**Saccharomyces cerevisiae Large subunit GTPase 1 (LSG1)**

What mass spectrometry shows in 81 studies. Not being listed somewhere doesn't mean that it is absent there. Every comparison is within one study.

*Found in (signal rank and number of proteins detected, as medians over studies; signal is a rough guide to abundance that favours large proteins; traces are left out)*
• cultured cells	no. 920 of 3200 (72 studies, middle half 720 to 1300)
• meiotic cells	no. 1600 of 2600 (1 study)
• colonies	no. 1600 of 2500 (1 study)

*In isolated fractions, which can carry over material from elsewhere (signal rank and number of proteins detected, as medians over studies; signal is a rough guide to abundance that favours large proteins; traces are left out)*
• cultured cells, crude membranes	no. 250 of 3500 (1 study)
• cultured cells, 78,000 g pellet	no. 360 of 2800 (1 study)
• cultured cells, ribosomes	no. 340 of 1900 (1 study)
• cultured cells, chromatin	no. 540 of 4300 (2 studies, 400 to 680)
• cultured cells, carbonate-washed membranes	no. 480 of 2900 (1 study)
• cultured cells, monosome fraction F1	no. 290 of 1000 (1 study)
• cultured cells, soluble fraction	no. 510 of 2700 (2 studies, 430 to 590)
• cultured cells, insoluble fraction	no. 620 of 3000 (2 studies, 560 to 680)
• cultured cells, 24,000 g pellet	no. 960 of 3400 (1 study)

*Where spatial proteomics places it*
• cytosol	yeast cells

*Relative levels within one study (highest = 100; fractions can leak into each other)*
• fractions of cultured cells: crude membranes 100, whole 70, carbonate-washed membranes 64, ER membranes, Rtn1 immunoisolation 19
• fractions of cultured cells: 78,000 g pellet 100, cytosol 43, 24,000 g pellet 38, 1,000 g pellet 25, down to 6,000 g pellet 17

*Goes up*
• 42 °C for 30 min vs 25 °C, control strain — Saccharomyces cerevisiae anchor-away strain cells — 1.6× (n=3)
• 2 h recovery vs YPE growth, wild type — Saccharomyces cerevisiae cells — 1.6× (n=3)

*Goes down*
• tunicamycin (4 h) vs untreated — wild-type Saccharomyces cerevisiae cells grown in SCD medium — 1.6× (n=4)
• 42 °C for 30 min vs 25 °C — soluble fraction of Saccharomyces cerevisiae cultures — 2.4× (n=6)
• 46 °C for 10 min vs 25 °C — soluble fraction of Saccharomyces cerevisiae cultures — 68× (n=3)
• 46 °C for 30 min vs 25 °C — soluble fraction of Saccharomyces cerevisiae cultures — 52× (n=3)
• nitrogen limitation (C/N 30) vs carbon limitation — Saccharomyces cerevisiae chemostat cultures at dilution rate 0.2 per hour — 1.5× (n=2)
• nitrogen limitation (C/N 50) vs carbon limitation — Saccharomyces cerevisiae chemostat cultures at dilution rate 0.2 per hour — 1.6× (n=2)
• ups1Δ vs wild type — Saccharomyces cerevisiae cells grown in synthetic complete glucose medium — 1.6× (n=4)
• 42 °C for 60 min vs 25 °C, wild type — Saccharomyces cerevisiae cells — 2.2× (n=3)
• 37 °C for 60 min vs 25 °C, Hsf1-depleted Msn2/4-deleted cells — Saccharomyces cerevisiae cells — 2.1× (n=3)
• Hsf1 depletion with Msn2/Msn4 deletion vs wild type, at 42 °C for 60 min — Saccharomyces cerevisiae cells — 12× (n=3)
• ethanol vs glucose as carbon source, wild type — Saccharomyces cerevisiae cells — 1.7× (n=4)

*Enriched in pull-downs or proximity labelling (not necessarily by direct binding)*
• Prp43-TAP pull-down vs untagged control pull-down — TAP pull-downs from Saccharomyces cerevisiae BY4741 cells grown in YPD — 6.6× (n=4)

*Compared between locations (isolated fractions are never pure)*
• Elo3-isolated ER membranes vs whole cell lysate — Saccharomyces cerevisiae cells expressing Elo3 bait grown in SCD complete medium — 1.8× lower (n=3)
• Rtn1-isolated ER membranes vs whole cell lysate — Saccharomyces cerevisiae cells expressing Rtn1 bait grown in SCD complete medium — 1.8× lower (n=3)

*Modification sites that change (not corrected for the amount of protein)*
• S107 phosphorylation (P53145): 8 days of starvation vs exponential growth, both untreated — Saccharomyces cerevisiae cells grown in SD medium — quantified only in day 8 untreated (n=3)
• T367 phosphorylation (P53145): nitrogen starvation vs exponential growth, wild type — Saccharomyces cerevisiae wild-type cells grown in synthetic dextrose complete medium — 1.9× lower (n=6)
• T607 phosphorylation (P53145): rapamycin for 1 h vs untreated, in npr1 deletion cells — Saccharomyces cerevisiae cells grown in synthetic dextrose complete medium — 2.1× higher (n=3)